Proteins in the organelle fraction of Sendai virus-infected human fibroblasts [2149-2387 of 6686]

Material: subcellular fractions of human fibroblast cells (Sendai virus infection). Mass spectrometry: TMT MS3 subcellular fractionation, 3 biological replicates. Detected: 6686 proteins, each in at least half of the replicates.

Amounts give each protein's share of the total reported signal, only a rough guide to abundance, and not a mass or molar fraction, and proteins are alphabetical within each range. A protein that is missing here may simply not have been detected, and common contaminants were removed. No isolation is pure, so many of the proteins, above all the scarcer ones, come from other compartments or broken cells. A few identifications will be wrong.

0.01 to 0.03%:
AARS2 (Alanine--tRNA ligase, mitochondrial): annotated in: mitochondrion; AASS (Alpha-aminoadipic semialdehyde synthase, mitochondrial): annotated in: mitochondrion; ABCB6 (ATP-binding cassette sub-family B member 6): annotated in: cell membrane and mitochondrion; ABCB7 (Iron-sulfur clusters transporter ABCB7, mitochondrial): annotated in: mitochondrion; ACADS (Short-chain specific acyl-CoA dehydrogenase, mitochondrial): annotated in: mitochondrion; ADPGK (ADP-dependent glucokinase): annotated in: secreted; AIFM2 (Ferroptosis suppressor protein 1): annotated in: lipid droplet and cell membrane; AIMP2 (Aminoacyl tRNA synthase complex-interacting multifunctional protein 2): annotated in: cytoplasm and cytosol; ALG5 (Dolichyl-phosphate beta-glucosyltransferase): annotated in: endoplasmic reticulum; AMOTL2 (Angiomotin-like protein 2): annotated in: recycling endosome and cytoplasm; AMPD2 (AMP deaminase 2); ANAPC7 (Anaphase-promoting complex subunit 7): annotated in: cytoplasm and cytoskeleton; ARAP1 (Arf-GAP with Rho-GAP domain, ANK repeat and PH domain-containing protein 1): annotated in: cytoplasm and Golgi.
ARHGAP12 (Rho GTPase-activating protein 12); ATP13A3 (Polyamine-transporting ATPase 13A3): annotated in: recycling endosome membrane and early endosome membrane; BLTP3B (Bridge-like lipid transfer protein family member 3B): annotated in: cytoplasm and cytosol; BPTF (Nucleosome-remodeling factor subunit BPTF): annotated in: cytoplasm and nucleus; CALCOCO2 (Calcium-binding and coiled-coil domain-containing protein 2): annotated in: cytoplasm and perinuclear region; CAMK2B (Calcium/calmodulin-dependent protein kinase type II subunit beta): annotated in: cytoplasm and cytoskeleton; CAMSAP1 (Calmodulin-regulated spectrin-associated protein 1): annotated in: cytoplasm and cytoskeleton; CAPN5 (Calpain-5); CAPZA2 (F-actin-capping protein subunit alpha-2); CARM1 (Histone-arginine methyltransferase CARM1): annotated in: nucleus and cytoplasm; CASK (Peripheral plasma membrane protein CASK): annotated in: nucleus and cytoplasm; CCDC50 (Coiled-coil domain-containing protein 50): annotated in: cytoplasm; CDC20 (Cell division cycle protein 20 homolog): annotated in: cytoplasm and cytoskeleton.
CDK2 (Cyclin-dependent kinase 2): annotated in: cytoplasm and cytoskeleton; CDV3 (Protein CDV3 homolog): annotated in: cytoplasm; CHD3 (Chromodomain-helicase-DNA-binding protein 3): annotated in: nucleus and pml body; CHEK1 (Serine/threonine-protein kinase Chk1): annotated in: nucleus and chromosome; CHMP2A (Charged multivesicular body protein 2a): annotated in: late endosome membrane and nucleus; CHORDC1 (Cysteine and histidine-rich domain-containing protein 1); CIRBP (Cold-inducible RNA-binding protein): annotated in: nucleus and nucleoplasm; CISD1 (CDGSH iron-sulfur domain-containing protein 1): annotated in: mitochondrion; CLMP (CXADR-like membrane protein): annotated in: cell junction and tight junction; CLPP (ATP-dependent Clp protease proteolytic subunit, mitochondrial): annotated in: mitochondrion; CNPY2 (Protein canopy homolog 2): annotated in: endoplasmic reticulum; COMMD3 (COMM domain-containing protein 3): annotated in: cytoplasm and nucleus; COMMD7 (COMM domain-containing protein 7): annotated in: cytoplasmic vesicle.
COPS2 (COP9 signalosome complex subunit 2): annotated in: cytoplasm and nucleus; COX6C (Cytochrome c oxidase subunit 6C): annotated in: mitochondrion; CUL4A (Cullin-4A); DBNL (Drebrin-like protein): annotated in: cytoplasm and cytoskeleton; DDRGK1 (DDRGK domain-containing protein 1): annotated in: endoplasmic reticulum; DDX27 (Probable ATP-dependent RNA helicase DDX27): annotated in: nucleus and nucleolus; DDX60 (Probable ATP-dependent RNA helicase DDX60): annotated in: cytoplasm; DENND10 (DENN domain-containing protein 10): annotated in: late endosome; DIDO1 (Death-inducer obliterator 1): annotated in: cytoplasm and nucleus; DIPK1A (Divergent protein kinase domain 1A): annotated in: endoplasmic reticulum; DIPK2A (Divergent protein kinase domain 2A): annotated in: cytoplasmic vesicle and copi-coated vesicle; DLC1 (Rho GTPase-activating protein 7): annotated in: cytoplasm and cell junction; DNAJA3 (DnaJ homolog subfamily A member 3, mitochondrial): annotated in: mitochondrion and cytoplasm.
DNAJB4 (DnaJ homolog subfamily B member 4): annotated in: cytoplasm and cell membrane; DNAJC9 (DnaJ homolog subfamily C member 9): annotated in: nucleus and cytoplasm; DPM1 (Dolichol-phosphate mannosyltransferase subunit 1): annotated in: endoplasmic reticulum; DYNC2H1 (Cytoplasmic dynein 2 heavy chain 1): annotated in: cytoplasm and cytoskeleton; DYNLL1 (Dynein light chain 1, cytoplasmic): annotated in: cytoplasm and cytoskeleton; EDEM3 (ER degradation-enhancing alpha-mannosidase-like protein 3): annotated in: endoplasmic reticulum; EIF1B (Eukaryotic translation initiation factor 1b); EIF2B2 (Translation initiation factor eIF2B subunit beta): annotated in: cytoplasm and cytosol; ELMOD2 (ELMO domain-containing protein 2); EMC2 (ER membrane protein complex subunit 2): annotated in: endoplasmic reticulum; EMC3 (ER membrane protein complex subunit 3): annotated in: endoplasmic reticulum; EPN1 (Epsin-1): annotated in: cytoplasm and cell membrane; EPPK1 (Epiplakin): annotated in: cytoplasm and cytoskeleton.
ERBB2 (Receptor tyrosine-protein kinase erbB-2): annotated in: cell membrane and cell projection; FADS3 (Fatty acid desaturase 3): annotated in: endoplasmic reticulum; FAM177A1 (Protein FAM177A1); FANCI (Fanconi anemia group I protein): annotated in: nucleus and cytoplasm; FAS (Tumor necrosis factor receptor superfamily member 6): annotated in: cell membrane and membrane raft; FBL (rRNA 2'-O-methyltransferase fibrillarin): annotated in: nucleus and nucleolus; FEN1 (Flap endonuclease 1): annotated in: nucleus and nucleolus; FIBP (Acidic fibroblast growth factor intracellular-binding protein): annotated in: nucleus and endomembrane system; FMNL1 (Formin-like protein 1): annotated in: cytoplasm and cell membrane; FNBP1 (Formin-binding protein 1): annotated in: cytoplasm and cytoskeleton; FRMD6 (FERM domain-containing protein 6): annotated in: cytoplasm and cell membrane; FTSJ3 (pre-rRNA 2'-O-ribose RNA methyltransferase FTSJ3): annotated in: nucleus and nucleolus; FUT8 (Alpha-(1,6)-fucosyltransferase): annotated in: Golgi.
GALNT10 (Polypeptide N-acetylgalactosaminyltransferase 10): annotated in: Golgi; GFM2 (Ribosome-releasing factor 2, mitochondrial): annotated in: mitochondrion; GSDME (Gasdermin-E): annotated in: cell membrane and cytoplasm; GTF3C1 (General transcription factor 3C polypeptide 1): annotated in: nucleus; GTPBP10 (GTP-binding protein 10): annotated in: nucleus and nucleolus; GTPBP4 (GTP-binding protein 4): annotated in: nucleus and nucleolus; GUSB (Beta-glucuronidase): annotated in: lysosome; HNRNPF (Heterogeneous nuclear ribonucleoprotein F): annotated in: nucleus and nucleoplasm; HNRNPUL1 (Heterogeneous nuclear ribonucleoprotein U-like protein 1): annotated in: nucleus; HP1BP3 (Heterochromatin protein 1-binding protein 3): annotated in: nucleus and chromosome; HPCAL1 (Hippocalcin-like protein 1): annotated in: membrane; HSPA12A (Heat shock 70 kDa protein 12A): annotated in: cytoplasm and nucleus; HSPBP1 (Hsp70-binding protein 1).
IBTK (Inhibitor of Bruton tyrosine kinase): annotated in: cytoplasm and membrane; KANK1 (KN motif and ankyrin repeat domain-containing protein 1): annotated in: cytoplasm and cell cortex; KDSR (3-ketodihydrosphingosine reductase): annotated in: endoplasmic reticulum; KIF13B (Kinesin-like protein KIF13B): annotated in: cytoplasm and cytoskeleton; KIF20A (Kinesin-like protein KIF20A): annotated in: Golgi and cytoplasm; KMT2A (Histone-lysine N-methyltransferase 2A): annotated in: nucleus; LAMP2 (Lysosome-associated membrane glycoprotein 2): annotated in: lysosome and endosome membrane; LARP6 (La-related protein 6): annotated in: cytoplasm and nucleus; LGALS8 (Galectin-8): annotated in: cytoplasmic vesicle and cytoplasm; LONP2 (Lon protease homolog 2, peroxisomal): annotated in: peroxisome; LRCH1 (Leucine-rich repeat and calponin homology domain-containing protein 1): annotated in: cytoplasm; LRRN3 (Leucine-rich repeat neuronal protein 3): annotated in: membrane; LSM12 (Protein LSM12): annotated in: cytoplasm.
LSM14A (Protein LSM14 homolog A): annotated in: cytoplasm and p-body; MAP2K1 (Dual specificity mitogen-activated protein kinase kinase 1): annotated in: cytoplasm and cytoskeleton; MIX23 (Protein MIX23); MMS19 (MMS19 nucleotide excision repair protein homolog): annotated in: nucleus and cytoplasm; MRPL28 (Large ribosomal subunit protein bL28m): annotated in: mitochondrion; MRPL4 (Large ribosomal subunit protein uL4m): annotated in: mitochondrion; MRPS10 (Small ribosomal subunit protein uS10m): annotated in: mitochondrion; MSH2 (DNA mismatch repair protein Msh2): annotated in: nucleus and chromosome; MTR (Methionine synthase): annotated in: cytoplasm; NAT10 (RNA cytidine acetyltransferase): annotated in: nucleus and nucleolus; NDRG1 (Protein NDRG1): annotated in: cytoplasm and cytosol; NDUFB10 (NADH dehydrogenase [ubiquinone] 1 beta subcomplex subunit 10): annotated in: mitochondrion; NDUFB11 (NADH dehydrogenase [ubiquinone] 1 beta subcomplex subunit 11, mitochondrial): annotated in: mitochondrion.
NECAP2 (Adaptin ear-binding coat-associated protein 2): annotated in: cytoplasmic vesicle and clathrin-coated vesicle membrane; NECTIN2 (Nectin-2): annotated in: cell membrane; NEGR1 (Neuronal growth regulator 1): annotated in: cell membrane; NHERF1 (Na(+)/H(+) exchange regulatory cofactor NHE-RF1): annotated in: cytoplasm and apical cell membrane; NLN (Neurolysin, mitochondrial): annotated in: mitochondrion and cytoplasm; NOLC1 (Nucleolar and coiled-body phosphoprotein 1): annotated in: nucleus and nucleolus; NRP2 (Neuropilin-2): annotated in: membrane and secreted; NSFL1C (NSFL1 cofactor p47): annotated in: nucleus and Golgi; NT5C3A (Cytosolic 5'-nucleotidase 3A): annotated in: cytoplasm and endoplasmic reticulum; NTN4 (Netrin-4): annotated in: secreted and extracellular space; NUMBL (Numb-like protein): annotated in: cytoplasm; NXF1 (Nuclear RNA export factor 1): annotated in: nucleus and nucleoplasm; OCIAD1 (OCIA domain-containing protein 1): annotated in: endosome.
ODR4 (Protein odr-4 homolog): annotated in: membrane; OGA (Protein O-GlcNAcase): annotated in: nucleus and cytoplasm; OXSR1 (Serine/threonine-protein kinase OSR1): annotated in: cytoplasm; PCMT1 (Protein-L-isoaspartate(D-aspartate) O-methyltransferase): annotated in: cytoplasm and cytosol; PCNA (Proliferating cell nuclear antigen): annotated in: nucleus; PDCD10 (Programmed cell death protein 10): annotated in: cytoplasm and Golgi; PDP1 ([Pyruvate dehydrogenase [acetyl-transferring]]-phosphatase 1, mitochondrial): annotated in: mitochondrion; PGM2 (Phosphopentomutase): annotated in: cytoplasm and cytosol; PGRMC2 (Membrane-associated progesterone receptor component 2): annotated in: membrane and nucleus; PHIP (PH-interacting protein): annotated in: nucleus; PHLDA1 (Pleckstrin homology-like domain family A member 1): annotated in: cytoplasm and cytoplasmic vesicle; PIP4K2B (Phosphatidylinositol 5-phosphate 4-kinase type-2 beta): annotated in: endoplasmic reticulum and cell membrane; PITPNA (Phosphatidylinositol transfer protein alpha isoform): annotated in: cytoplasm and nucleus.
PLA2G4A (Cytosolic phospholipase A2): annotated in: cytoplasm and Golgi; PLAA (Phospholipase A-2-activating protein): annotated in: nucleus and cytoplasm; PLCG1 (1-phosphatidylinositol 4,5-bisphosphate phosphodiesterase gamma-1): annotated in: cell projection and lamellipodium; POLR3A (DNA-directed RNA polymerase III subunit RPC1): annotated in: nucleus and cytoplasm; POLRMT (DNA-directed RNA polymerase, mitochondrial): annotated in: mitochondrion; PPIC (Peptidyl-prolyl cis-trans isomerase C): annotated in: cytoplasm; PPP2R3A (Serine/threonine-protein phosphatase 2A regulatory subunit B'' subunit alpha); PPP6R3 (Serine/threonine-protein phosphatase 6 regulatory subunit 3): annotated in: cytoplasm and nucleus; PREB (Guanine nucleotide-exchange factor SEC12): annotated in: endoplasmic reticulum and nucleus; PRKCA (Protein kinase C alpha type): annotated in: cytoplasm and cell membrane; PRP4K (Serine/threonine-protein kinase PRP4 homolog): annotated in: nucleus and chromosome; PRPF3 (U4/U6 small nuclear ribonucleoprotein Prp3): annotated in: nucleus; PRPH (Peripherin): annotated in: cytoplasm and cytoskeleton.
PSME1 (Proteasome activator complex subunit 1); PTN (Pleiotrophin): annotated in: secreted; PTX3 (Pentraxin-related protein PTX3): annotated in: secreted; PYGL (Glycogen phosphorylase, liver form): annotated in: cytoplasm and cytosol; RAB22A (Ras-related protein Rab-22A): annotated in: endosome membrane and cell membrane; RAP1GDS1 (Rap1 GTPase-GDP dissociation stimulator 1): annotated in: cytoplasm and cytosol; RBM28 (RNA-binding protein 28): annotated in: nucleus and nucleolus; RBM3 (RNA-binding protein 3): annotated in: nucleus and cytoplasm; RECK (Reversion-inducing cysteine-rich protein with Kazal motifs): annotated in: cell membrane; RER1 (Protein RER1): annotated in: Golgi; RETSAT (All-trans-retinol 13,14-reductase): annotated in: endoplasmic reticulum; RFC4 (Replication factor C subunit 4): annotated in: nucleus; RINT1 (RAD50-interacting protein 1): annotated in: cytoplasm and endoplasmic reticulum.
RND3 (Rho-related GTP-binding protein RhoE): annotated in: Golgi; RNF149 (E3 ubiquitin-protein ligase RNF149): annotated in: membrane; RNF20 (E3 ubiquitin-protein ligase BRE1A): annotated in: nucleus; RNF214 (RING finger protein 214); ROBO1 (Roundabout homolog 1): annotated in: cell membrane and cell projection; RP2 (Protein XRP2): annotated in: cell membrane and cell projection; RPA1 (Replication protein A 70 kDa DNA-binding subunit): annotated in: nucleus and pml body; RRM2 (Ribonucleoside-diphosphate reductase subunit M2): annotated in: cytoplasm and nucleus; S100A13 (Protein S100-A13): annotated in: cytoplasm and secreted; SARS2 (Serine--tRNA ligase, mitochondrial): annotated in: mitochondrion; SDCBP (Syntenin-1): annotated in: cell junction and focal adhesion; SDF2L1 (Stromal cell-derived factor 2-like protein 1): annotated in: endoplasmic reticulum; SEC11A (Signal peptidase complex catalytic subunit SEC11A): annotated in: endoplasmic reticulum.
SEC62 (Translocation protein SEC62): annotated in: endoplasmic reticulum; SIPA1 (Signal-induced proliferation-associated protein 1): annotated in: nucleus and cytoplasm; SKP1 (S-phase kinase-associated protein 1); SLC30A1 (Proton-coupled zinc antiporter SLC30A1): annotated in: cell membrane and basolateral cell membrane; SLC30A9 (Proton-coupled zinc antiporter SLC30A9, mitochondrial): annotated in: mitochondrion and nucleus; SLC39A14 (Metal cation symporter ZIP14): annotated in: cell membrane and apical cell membrane; SMN1 (Survival motor neuron protein): annotated in: nucleus and gem; SNTB1 (Beta-1-syntrophin): annotated in: cell membrane and sarcolemma; SNX17 (Sorting nexin-17): annotated in: cytoplasm and early endosome; SPECC1 (Cytospin-B): annotated in: nucleus and membrane; SPTBN4 (Spectrin beta chain, non-erythrocytic 4): annotated in: cytoplasm and cytoskeleton; SQLE (Squalene monooxygenase): annotated in: microsome membrane and endoplasmic reticulum; SQSTM1 (Sequestosome-1): annotated in: cytoplasmic vesicle and autophagosome.
SRSF1 (Serine/arginine-rich splicing factor 1): annotated in: cytoplasm and nucleus; SSRP1 (FACT complex subunit SSRP1): annotated in: nucleus and nucleolus; STK39 (STE20/SPS1-related proline-alanine-rich protein kinase): annotated in: cytoplasm and nucleus; STRIP1 (Striatin-interacting protein 1): annotated in: cytoplasm; STRN3 (Striatin-3): annotated in: cytoplasm and membrane; SUMF1 (Formylglycine-generating enzyme): annotated in: endoplasmic reticulum; SYNM (Synemin): annotated in: cytoplasm and cytoskeleton; SYNPO (Synaptopodin): annotated in: cytoplasm and cytoskeleton; TACC2 (Transforming acidic coiled-coil-containing protein 2): annotated in: cytoplasm and nucleus; TAX1BP1 (Tax1-binding protein 1): annotated in: cytoplasm and mitochondrion; TBCD (Tubulin-specific chaperone D): annotated in: cell junction and tight junction; TBCE (Tubulin-specific chaperone E): annotated in: cytoplasm and cytoskeleton; TCAF1 (TRPM8 channel-associated factor 1): annotated in: cell membrane.
TCERG1 (Transcription elongation regulator 1): annotated in: nucleus; TEP1 (Telomerase protein component 1): annotated in: nucleus and chromosome; TFG (Protein TFG): annotated in: endoplasmic reticulum; TGFBRAP1 (Transforming growth factor-beta receptor-associated protein 1): annotated in: cytoplasm and early endosome; TMEM119 (Transmembrane protein 119): annotated in: cell membrane and cytoplasm; TMPO (Lamina-associated polypeptide 2, isoform alpha): annotated in: nucleus and chromosome; TNIP1 (TNFAIP3-interacting protein 1): annotated in: cytoplasm and nucleus; TPBG (Trophoblast glycoprotein): annotated in: cell membrane; TPCN1 (Two pore channel protein 1): annotated in: lysosome and endosome membrane; TUT4 (Terminal uridylyltransferase 4): annotated in: nucleus and cytoplasm; TWF1 (Twinfilin-1): annotated in: cytoplasm and cytoskeleton; TXN2 (Thioredoxin, mitochondrial): annotated in: mitochondrion; TXNRD2 (Thioredoxin reductase 2, mitochondrial): annotated in: mitochondrion.
UBASH3B (Ubiquitin-associated and SH3 domain-containing protein B): annotated in: cytoplasm and nucleus; UBE4B (Ubiquitin conjugation factor E4 B): annotated in: cytoplasm and nucleus; UHRF1 (E3 ubiquitin-protein ligase UHRF1): annotated in: nucleus; URI1 (Unconventional prefoldin RPB5 interactor 1): annotated in: nucleus and cytoplasm; USP15 (Ubiquitin carboxyl-terminal hydrolase 15): annotated in: cytoplasm and nucleus; USP19 (Ubiquitin carboxyl-terminal hydrolase 19): annotated in: endoplasmic reticulum; USP33 (Ubiquitin carboxyl-terminal hydrolase 33): annotated in: cytoplasm and perinuclear region; USP53 (Ubiquitin carboxyl-terminal hydrolase 53): annotated in: cell junction and tight junction; VPS26B (Vacuolar protein sorting-associated protein 26B): annotated in: cytoplasm and membrane; VPS33B (Vacuolar protein sorting-associated protein 33B): annotated in: late endosome membrane and lysosome; VPS4A (Vacuolar protein sorting-associated protein 4A): annotated in: late endosome membrane and midbody; WDR19 (WD repeat-containing protein 19): annotated in: cell projection and cilium; WDR48 (WD repeat-containing protein 48): annotated in: nucleus and cytoplasm.
WLS (Protein wntless homolog): annotated in: Golgi and cytoplasmic vesicle membrane; WNT5B (Protein Wnt-5b): annotated in: secreted and extracellular space; XYLT1 (Xylosyltransferase 1): annotated in: Golgi and secreted; ZFR (Zinc finger RNA-binding protein): annotated in: nucleus and cytoplasm; ZNF622 (Cytoplasmic 60S subunit biogenesis factor ZNF622): annotated in: cytoplasm and nucleus.